## C1QB, Complement C1q subcomponent subunit B, Bos taurus

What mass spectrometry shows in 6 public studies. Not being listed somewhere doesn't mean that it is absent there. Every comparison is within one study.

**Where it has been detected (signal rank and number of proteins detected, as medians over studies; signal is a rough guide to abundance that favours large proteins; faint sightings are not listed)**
- blood plasma	no. 100 of 180 (1 study)
- blood serum	no. 160 of 400 (1 study)

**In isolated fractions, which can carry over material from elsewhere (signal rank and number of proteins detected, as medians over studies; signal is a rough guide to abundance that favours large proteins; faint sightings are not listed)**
- fetal bovine serum, small extracellular vesicles	no. 87 of 800 (1 study)
- articular cartilage, culture medium	no. 140 of 470 (1 study)
- uterine fluid, extracellular vesicles	no. 390 of 2100 (1 study)

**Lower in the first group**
- heat inactivation after EV depletion vs no heat inactivation [small extracellular vesicles isolated by ultracentrifugation from foetal bovine serum]: 4.3× (n=3)
- heat inactivation after EV depletion vs heat inactivation before EV depletion [small extracellular vesicles isolated by ultracentrifugation from foetal bovine serum]: 2.5× (n=3)

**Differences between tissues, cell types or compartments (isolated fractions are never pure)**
- endometrium vs oviduct [Bos taurus decellularized extracellular matrix]: 2.3× higher (n=10)